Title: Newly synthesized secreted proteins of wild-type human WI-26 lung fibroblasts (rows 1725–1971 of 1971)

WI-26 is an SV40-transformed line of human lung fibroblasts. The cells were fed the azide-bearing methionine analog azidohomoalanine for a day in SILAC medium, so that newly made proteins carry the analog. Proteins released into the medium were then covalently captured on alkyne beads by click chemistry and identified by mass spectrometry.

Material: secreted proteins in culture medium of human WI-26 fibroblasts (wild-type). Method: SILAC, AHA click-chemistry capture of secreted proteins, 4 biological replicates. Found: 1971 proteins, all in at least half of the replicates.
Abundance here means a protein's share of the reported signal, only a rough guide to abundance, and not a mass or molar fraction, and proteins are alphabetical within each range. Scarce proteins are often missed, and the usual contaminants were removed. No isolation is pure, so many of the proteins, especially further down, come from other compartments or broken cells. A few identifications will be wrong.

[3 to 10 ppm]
symbol	accession	name	annotated in
ADO	Q96SZ5	2-aminoethanethiol dioxygenase	
AFF4	Q9UHB7	AF4/FMR2 family member 4	nucleus and chromosome
AKT1S1	Q96B36	Proline-rich AKT1 substrate 1	cytoplasm and cytosol
AP1M1/AP1M2	Q9BXS5	AP-1 complex subunit mu-1	Golgi and cytoplasmic vesicle
AP3M1/AP3M2	Q9Y2T2	AP-3 complex subunit mu-1	Golgi and cytoplasmic vesicle membrane
ARHGAP17	Q68EM7	Rho GTPase-activating protein 17	membrane and cytoplasm
ARID1A	O14497	AT-rich interactive domain-containing protein 1A	nucleus
ARPP19	P56211	cAMP-regulated phosphoprotein 19	cytoplasm
BCL2L13	Q9BXK5	Bcl-2-like protein 13	mitochondrion and nucleus
BOLA2	Q9H3K6	BolA-like protein 2	cytoplasm and nucleus
CARM1	Q86X55	Histone-arginine methyltransferase CARM1	nucleus and cytoplasm
CCDC9	Q9Y3X0	Coiled-coil domain-containing protein 9	
CCNB1	P14635	G2/mitotic-specific cyclin-B1	cytoplasm and nucleus
CKB	Q5EA61	Creatine kinase B-type	cytoplasm and cytosol
COL13A1	Q5TAT6	Collagen alpha-1(XIII) chain	cell membrane and postsynaptic cell membrane
CRISPLD2	Q9H0B8	Cysteine-rich secretory protein LCCL domain-containing 2	secreted
CSNK2A1/CSNK2A3	P68400	Casein kinase II subunit alpha	nucleus
CTSF	Q9UBX1	Cathepsin F	lysosome
CUL5	Q93034	Cullin-5	nucleus
CYFIP1/CYFIP2	Q7L576	Cytoplasmic FMR1-interacting protein 1	cytoplasm and perinuclear region
DCXR	Q7Z4W1	L-xylulose reductase	membrane
DFFA	O00273	DNA fragmentation factor subunit alpha	cytoplasm
DLGAP4	Q9Y2H0	Disks large-associated protein 4	membrane
DPP9	Q86TI2	Dipeptidyl peptidase 9	cytoplasm and cytosol
FSTL5	Q8N475	Follistatin-related protein 5	secreted
GOLPH3	Q9H4A6	Golgi phosphoprotein 3	Golgi and mitochondrion
HEG1	Q9ULI3	Protein HEG homolog 1	cell membrane and cell junction
HMOX2	P30519	Heme oxygenase 2	microsome membrane and endoplasmic reticulum
HNRNPH3	P31942	Heterogeneous nuclear ribonucleoprotein H3	nucleus
HOMER3	Q9NSC5	Homer protein homolog 3	cytoplasm and postsynaptic density
HSPA4L	O95757	Heat shock 70 kDa protein 4L	cytoplasm and nucleus
IK	Q13123	Protein Red	nucleus and nucleoplasm
IMPDH2	P12268	Inosine-5'-monophosphate dehydrogenase 2	cytoplasm and nucleus
ISCU	Q9H1K1	Iron-sulfur cluster assembly enzyme ISCU	mitochondrion and cytoplasm
KLC1	Q07866	Kinesin light chain 1	cell projection and growth cone
LOXL3	P58215	Lysyl oxidase homolog 3	secreted and extracellular space
MAVS	Q7Z434	Mitochondrial antiviral-signaling protein	mitochondrion and peroxisome
MEPCE	Q7L2J0	7SK snRNA methylphosphate capping enzyme	nucleus
NDE1/NDEL1	Q9NXR1	Nuclear distribution protein nudE homolog 1	cytoplasm and cytoskeleton
NDST1	P52848	Bifunctional heparan sulfate N-deacetylase/N-sulfotransferase 1	Golgi
NLE1	Q9NVX2	Notchless protein homolog 1	nucleus and nucleolus
NUDT16/NUDT16L1	Q96DE0	U8 snoRNA-decapping enzyme	nucleus and nucleoplasm
NUP214	P35658	Nuclear pore complex protein Nup214	nucleus and nuclear pore complex
NUP62	P37198	Nuclear pore glycoprotein p62	nucleus and nuclear pore complex
OLFML2A	Q68BL7	Olfactomedin-like protein 2A	secreted
PDCD4	Q53EL6	Programmed cell death protein 4	nucleus and cytoplasm
PDCL	Q13371	Phosducin-like protein	cell projection and cilium
PDIA5	Q14554	Protein disulfide-isomerase A5	endoplasmic reticulum
PDLIM4	P50479	PDZ and LIM domain protein 4	cytoplasm and cytoskeleton
PIH1D1	Q9NWS0	PIH1 domain-containing protein 1	nucleus
POLDIP3	Q9BY77	Polymerase delta-interacting protein 3	nucleus and cytoplasm
PPM1A	P35813	Protein phosphatase 1A	nucleus and cytoplasm
PSMD13	Q9UNM6	26S proteasome non-ATPase regulatory subunit 13	
PTK2	Q05397	Focal adhesion kinase 1	cell junction and focal adhesion
PYGB	P11216	Glycogen phosphorylase, brain form	
RAB10	P61026	Ras-related protein Rab-10	cytoplasmic vesicle membrane and Golgi
RNF11	Q9Y3C5	RING finger protein 11	early endosome and recycling endosome
RPL10A	P62906	Large ribosomal subunit protein uL1	cytoplasm
RPL19	P84098	Large ribosomal subunit protein eL19	cytoplasm
SEL1L	Q9UBV2	Protein sel-1 homolog 1	endoplasmic reticulum
SEPTIN6	Q14141	Septin-6	cytoplasm and cytoskeleton
SF3B5	Q9BWJ5	Splicing factor 3B subunit 5	nucleus
SHPK	Q9UHJ6	Sedoheptulokinase	cytoplasm
SMYD5	Q6GMV2	Protein-lysine N-trimethyltransferase SMYD5	cytoplasm
SPOCK1	Q08629	Testican-1	secreted and extracellular space
SPP1	P10451	Osteopontin	secreted
STAMBP	O95630	STAM-binding protein	nucleus and membrane
STK10	O94804	Serine/threonine-protein kinase 10	cell membrane
STRN	O43815	Striatin	cytoplasm and membrane
SVEP1	Q4LDE5	Sushi, von Willebrand factor type A, EGF and pentraxin domain-containing protein 1	secreted and nucleus
TAB1	Q15750	TGF-beta-activated kinase 1 and MAP3K7-binding protein 1	cytoplasm and cytosol
TAOK1	Q7L7X3	Serine/threonine-protein kinase TAO1	cytoplasm
TLE1/TLE3/TLE4/…	Q04724	Transducin-like enhancer protein 1	nucleus
TNKS1BP1	Q9C0C2	182 kDa tankyrase-1-binding protein	nucleus and cytoplasm
TRAPPC3	O43617	Trafficking protein particle complex subunit 3	Golgi and endoplasmic reticulum
TUBB3	Q13509	Tubulin beta-3 chain	cytoplasm and cytoskeleton
UBAP2	Q5T6F2	Ubiquitin-associated protein 2	nucleus and chromosome
UBR4	Q5T4S7	E3 ubiquitin-protein ligase UBR4	cytoplasm and cytoskeleton
UNC45A	Q9H3U1	Protein unc-45 homolog A	cytoplasm and perinuclear region
USP8	P40818	Ubiquitin carboxyl-terminal hydrolase 8	cytoplasm and nucleus
VPS26B	Q4G0F5	Vacuolar protein sorting-associated protein 26B	cytoplasm and membrane
VTA1	Q9NP79	Vacuolar protein sorting-associated protein VTA1 homolog	cytoplasm and endosome membrane

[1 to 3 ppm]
gene name	protein id	protein	annotated in
AAK1	Q2M2I8	AP2-associated protein kinase 1	cell membrane and membrane
ABCE1	P61221	ATP-binding cassette sub-family E member 1	cytoplasm and mitochondrion
ABL2/ABL1	P42684	Tyrosine-protein kinase ABL2	cytoplasm and cytoskeleton
ABRAXAS2	Q15018	BRISC complex subunit Abraxas 2	cytoplasm and nucleus
AHCYL2	A6QLP2	Adenosylhomocysteinase 3	cytoplasm and microsome
ANKRD17/ANKHD1	O75179	Ankyrin repeat domain-containing protein 17	cytoplasm and nucleus
APPL1	Q9UKG1	DCC-interacting protein 13-alpha	early endosome membrane and nucleus
ARF6	P62330	ADP-ribosylation factor 6	cytoplasm and cytosol
ARK2N	Q96B23	Protein ARK2N	nucleus
ARL2BP	Q9Y2Y0	ADP-ribosylation factor-like protein 2-binding protein	cytoplasm and mitochondrion
ASDURF	L0R819	ASNSD1 upstream open reading frame protein	cytoplasm
BAX	Q07812	Apoptosis regulator BAX	mitochondrion and cytoplasm
BCR	P11274	Breakpoint cluster region protein	postsynaptic density and cell projection
BLOC1S1	P78537	Biogenesis of lysosome-related organelles complex 1 subunit 1	mitochondrion and cytoplasm
BMP4	P12644	Bone morphogenetic protein 4	secreted and extracellular space
BRCC3	P46736	Lys-63-specific deubiquitinase BRCC36	nucleus and cytoplasm
C12orf57	Q99622	Protein C10	cytoplasm
CA12	O43570	Carbonic anhydrase 12	membrane and cell membrane
CACTIN	Q8WUQ7	Splicing factor Cactin	nucleus and cytoplasm
CAMSAP2	Q08AD1	Calmodulin-regulated spectrin-associated protein 2	cytoplasm and cytoskeleton
CCNH	P51946	Cyclin-H	nucleus
CENPF	P49454	Centromere protein F	cytoplasm and perinuclear region
CERT1	Q9Y5P4	Ceramide transfer protein	cytoplasm and Golgi
CHKA	P35790	Choline kinase alpha	cytoplasm and cytosol
CLIP2	Q9UDT6	CAP-Gly domain-containing linker protein 2	cytoplasm and cytoskeleton
CNDP2	Q96KP4	Cytosolic non-specific dipeptidase	cytoplasm
CSDE1	O75534	Cold shock domain-containing protein E1	cytoplasm and stress granule
CWC15	Q9P013	Spliceosome-associated protein CWC15 homolog	nucleus
CXCL3/CXCL2/CXCL1	P19876	C-X-C motif chemokine 3	secreted
DCK	P27707	Deoxycytidine kinase	nucleus
DCTN4	Q9UJW0	Dynactin subunit 4	cytoplasm and cytoskeleton
DDX21	Q9NR30	Nucleolar RNA helicase 2	nucleus and nucleolus
DLGAP5	Q15398	Disks large-associated protein 5	nucleus and cytoplasm
DNAJA2	O60884	DnaJ homolog subfamily A member 2	membrane
DNAJC21	Q5F1R6	DnaJ homolog subfamily C member 21	cytoplasm and nucleus
DNMBP	Q6XZF7	Dynamin-binding protein	cytoplasm and Golgi
DVL2	O14641	Segment polarity protein dishevelled homolog DVL-2	cell membrane and cytoplasm
ECH1	Q13011	Delta(3,5)-Delta(2,4)-dienoyl-CoA isomerase, mitochondrial	mitochondrion and peroxisome
EIF4A3	Q2NL22	Eukaryotic initiation factor 4A-III	nucleus and cytoplasm
EIF4EBP2	Q13542	Eukaryotic translation initiation factor 4E-binding protein 2	cytoplasm and nucleus
FADD	Q13158	FAS-associated death domain protein	cytoplasm
FAT4	Q6V0I7	Protocadherin Fat 4	membrane
FKBP14	Q9NWM8	Peptidyl-prolyl cis-trans isomerase FKBP14	endoplasmic reticulum
FNTA	P49354	Protein farnesyltransferase/geranylgeranyltransferase type-1 subunit alpha	
FNTB	P49356	Protein farnesyltransferase subunit beta	
FOSL2	P15408	Fos-related antigen 2	nucleus
FSD1	Q9BTV5	Fibronectin type III and SPRY domain-containing protein 1	cytoplasm and cytoskeleton
GPN1	Q9HCN4	GPN-loop GTPase 1	cytoplasm and nucleus
GRIPAP1	Q4V328	GRIP1-associated protein 1	early endosome membrane and recycling endosome membrane
GSTM2/GSTM4/GSTM1	P28161	Glutathione S-transferase Mu 2	cytoplasm
ITCH	Q96J02	E3 ubiquitin-protein ligase Itchy homolog	cell membrane and cytoplasm
LAMB3	Q13751	Laminin subunit beta-3	secreted and extracellular space
LGALS7	P47929	Galectin-7	cytoplasm and nucleus
LMCD1	Q9NZU5	LIM and cysteine-rich domains protein 1	cytoplasm and nucleus
LRRC47	Q8N1G4	Leucine-rich repeat-containing protein 47	
MAD2L1	Q13257	Mitotic spindle assembly checkpoint protein MAD2A	nucleus and chromosome
MAGEA10/MAGEA1/MAGEA4/…	P43363	Melanoma-associated antigen 10	nucleus
MATR3	P43243	Matrin-3	nucleus
MCM6	Q14566	DNA replication licensing factor MCM6	nucleus and chromosome
ME1	P48163	NADP-dependent malic enzyme	cytoplasm
MIX23	Q4VC31	Protein MIX23	
MLLT1	Q03111	Protein ENL	nucleus
MRI1	Q9BV20	Methylthioribose-1-phosphate isomerase	nucleus and cytoplasm
MRPL49	Q13405	Large ribosomal subunit protein mL49	mitochondrion
MYCBP	Q2TBP7	c-Myc-binding protein	cytoplasm and nucleus
NACC1	Q96RE7	Nucleus accumbens-associated protein 1	nucleus and cytoplasm
NFYC	Q13952	Nuclear transcription factor Y subunit gamma	nucleus
NIF3L1	Q9GZT8	NIF3-like protein 1	cytoplasm and nucleus
NISCH	Q9Y2I1	Nischarin	cell membrane and cytoplasm
NLN	Q9BYT8	Neurolysin, mitochondrial	mitochondrion and cytoplasm
NMT1	P30419	Glycylpeptide N-tetradecanoyltransferase 1	cytoplasm and cytosol
OSBPL11	Q9BXB4	Oxysterol-binding protein-related protein 11	late endosome membrane and Golgi
OTUD7B	Q6GQQ9	OTU domain-containing protein 7B	cytoplasm and nucleus
PCDH18	A7MB46	Protocadherin-18	cell membrane
PEX19	P40855	Peroxisomal biogenesis factor 19	cytoplasm and peroxisome
PGM3	O95394	Phosphoacetylglucosamine mutase	
PITRM1	Q5JRX3	Presequence protease, mitochondrial	mitochondrion
POLR2G	P62487	DNA-directed RNA polymerase II subunit RPB7	nucleus
POM121C/POM121/POM121B	A8CG34	Nuclear envelope pore membrane protein POM 121C	nucleus and nuclear pore complex
PPM1G	O15355	Protein phosphatase 1G	cytoplasm and membrane
PPP1R8	Q12972	Nuclear inhibitor of protein phosphatase 1	nucleus and cytoplasm
PPP6R3	Q5H9R7	Serine/threonine-protein phosphatase 6 regulatory subunit 3	cytoplasm and nucleus
PRPF4	O43172	U4/U6 small nuclear ribonucleoprotein Prp4	nucleus
PSMC5	P62195	26S proteasome regulatory subunit 8	cytoplasm and nucleus
RAB11FIP1	Q6WKZ4	Rab11 family-interacting protein 1	recycling endosome and cytoplasmic vesicle
RAB1B	Q2HJH2	Ras-related protein Rab-1B	cytoplasm and membrane
RAB21	Q9UL25	Ras-related protein Rab-21	endoplasmic reticulum and Golgi
RACGAP1	Q9H0H5	Rac GTPase-activating protein 1	nucleus and cytoplasm
RAE1	P78406	mRNA export factor RAE1	cytoplasm and nucleus
RAPH1	Q70E73	Ras-associated and pleckstrin homology domains-containing protein 1	cell membrane and cell projection
RBM10	P98175	RNA-binding protein 10	nucleus
RBM14	Q96PK6	RNA-binding protein 14	nucleus and nucleolus
RECK	O95980	Reversion-inducing cysteine-rich protein with Kazal motifs	cell membrane
RILPL1	Q5EBL4	RILP-like protein 1	cytoplasm and cytosol
RPS12	Q76I81	Small ribosomal subunit protein eS12	nucleus and nucleolus
RPS6	P62753	Small ribosomal subunit protein eS6	cytoplasm and nucleus
S100A8	P05109	Protein S100-A8	secreted and cytoplasm
SART1	O43290	U4/U6.U5 tri-snRNP-associated protein 1	nucleus
SCRN1	Q12765	Secernin-1	cytoplasm
SCRN3	Q0VDG4	Secernin-3	
SEC23IP	Q9Y6Y8	SEC23-interacting protein	cytoplasmic vesicle and copii-coated vesicle membrane
SEC24C	P53992	Protein transport protein Sec24C	cytoplasmic vesicle and copii-coated vesicle membrane
SHOC2	Q9UQ13	Leucine-rich repeat protein SHOC-2	cytoplasm and nucleus
SIRT2	Q8IXJ6	NAD-dependent protein deacetylase sirtuin-2	nucleus and cytoplasm
SMC3	Q9UQE7	Structural maintenance of chromosomes protein 3	nucleus and chromosome
SNAP23	O00161	Synaptosomal-associated protein 23	cell membrane and synapse
SNRPF	P62306	Small nuclear ribonucleoprotein F	cytoplasm and cytosol
SNX5	Q9Y5X3	Sorting nexin-5	endosome and early endosome
SP100	P23497	Nuclear autoantigen Sp-100	nucleus and pml body
STRN4	Q9NRL3	Striatin-4	cytoplasm
SYMPK	Q92797	Symplekin	cytoplasm and cytoskeleton
TACO1	Q9BSH4	Translational activator of cytochrome c oxidase 1	mitochondrion
TAX1BP1	Q86VP1	Tax1-binding protein 1	cytoplasm and mitochondrion
TBCE	Q15813	Tubulin-specific chaperone E	cytoplasm and cytoskeleton
THYN1	Q9P016	Thymocyte nuclear protein 1	nucleus
TMED7	Q9Y3B3	Transmembrane emp24 domain-containing protein 7	endoplasmic reticulum and Golgi
TNPO2	O14787	Transportin-2	cytoplasm and nucleus
TNRC6B	Q9UPQ9	Trinucleotide repeat-containing gene 6B protein	cytoplasm and p-body
TOMM34	Q15785	Mitochondrial import receptor subunit TOM34	cytoplasm and mitochondrion
TOMM70	O94826	Mitochondrial import receptor subunit TOM70	mitochondrion
TRIM25	Q14258	E3 ubiquitin/ISG15 ligase TRIM25	cytoplasm and stress granule
UBE2O	Q9C0C9	(E3-independent) E2 ubiquitin-conjugating enzyme	cytoplasm and nucleus
UBLCP1	Q8WVY7	Ubiquitin-like domain-containing CTD phosphatase 1	nucleus
ULBP3	Q9BZM4	UL16-binding protein 3	cell membrane
USP10	Q14694	Ubiquitin carboxyl-terminal hydrolase 10	cytoplasm and nucleus
USP39	Q53GS9	Ubiquitin carboxyl-terminal hydrolase 39	nucleus
VCPIP1	Q96JH7	Deubiquitinating protein VCPIP1	nucleus and cytoplasm
VPS13A	Q96RL7	Intermembrane lipid transfer protein VPS13A	mitochondrion and endoplasmic reticulum
WDR77	Q9BQA1	Methylosome protein WDR77	nucleus and cytoplasm
YARS1	P54577	Tyrosine--tRNA ligase, cytoplasmic	cytoplasm and nucleus
ZC3H13	Q5T200	Zinc finger CCCH domain-containing protein 13	nucleus and nucleoplasm
ZNF768	Q9H5H4	Zinc finger protein 768	nucleus and chromosome

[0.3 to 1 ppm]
gene name	accession	protein	annotated in
ACTR10	Q9NZ32	Actin-related protein 10	cytoplasm and cytoskeleton
AKAP11	Q9UKA4	A-kinase anchor protein 11	cytoplasm and cytoskeleton
ALDH18A1	P54886	Delta-1-pyrroline-5-carboxylate synthase	mitochondrion
APOE	P02649	Apolipoprotein E	secreted and extracellular space
ARFGAP3	Q9NP61	ADP-ribosylation factor GTPase-activating protein 3	cytoplasm and Golgi
CD248	Q9HCU0	Endosialin	membrane
CDK5RAP3	Q96JB5	CDK5 regulatory subunit-associated protein 3	endoplasmic reticulum and cytoplasm
EPN2	O95208	Epsin-2	cytoplasm and cytoplasmic vesicle
EXOC7	Q9UPT5	Exocyst complex component 7	cytoplasm and cytosol
FGFR1	P11362	Fibroblast growth factor receptor 1	cell membrane and nucleus
GGA1	Q9UJY5	ADP-ribosylation factor-binding protein GGA1	Golgi and endosome membrane
GNAS	P63092	Guanine nucleotide-binding protein G(s) subunit alpha isoforms short	cell membrane
GPATCH11	Q8N954	G patch domain-containing protein 11	chromosome and centromere
HNRNPM	P52272	Heterogeneous nuclear ribonucleoprotein M	nucleus and nucleolus
HS3ST3B1/HS3ST3A1/HS3ST6/…	Q9Y662	Heparan sulfate glucosamine 3-O-sulfotransferase 3B1	Golgi
ISOC2	Q96AB3	Isochorismatase domain-containing protein 2	cytoplasm and nucleus
LAP3	P28838	Cytosol aminopeptidase	cytoplasm
LYZ	P61626	Lysozyme C	secreted
MLEC	Q14165	Malectin	endoplasmic reticulum
NAGA	Q58DH9	Alpha-N-acetylgalactosaminidase	lysosome
PKP1	Q13835	Plakophilin-1	cell junction and desmosome
RPRD2	Q5VT52	Regulation of nuclear pre-mRNA domain-containing protein 2	
SAAL1	Q96ER3	Protein SAAL1	nucleus
SH3KBP1	Q96B97	SH3 domain-containing kinase-binding protein 1	cytoplasm and cytoskeleton
SNRPD3	P62318	Small nuclear ribonucleoprotein Sm D3	cytoplasm and cytosol
SUPT6H	Q7KZ85	Transcription elongation factor SPT6	nucleus
TBC1D22A	Q8WUA7	TBC1 domain family member 22A	
TPP2	P29144	Tripeptidyl-peptidase 2	cytoplasm and nucleus
WDR33	Q9C0J8	pre-mRNA 3' end processing protein WDR33	nucleus

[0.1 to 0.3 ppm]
gene name	protein id	description	annotated in
AZGP1	P25311	Zinc-alpha-2-glycoprotein	secreted
DYNC1H1	Q14204	Cytoplasmic dynein 1 heavy chain 1	cytoplasm and cytoskeleton
KCMF1	Q9P0J7	E3 ubiquitin-protein ligase KCMF1	cytoplasm and late endosome

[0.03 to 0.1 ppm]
gene	protein id	name	annotated in
RPS2	P15880	Small ribosomal subunit protein uS5	cytoplasm and nucleus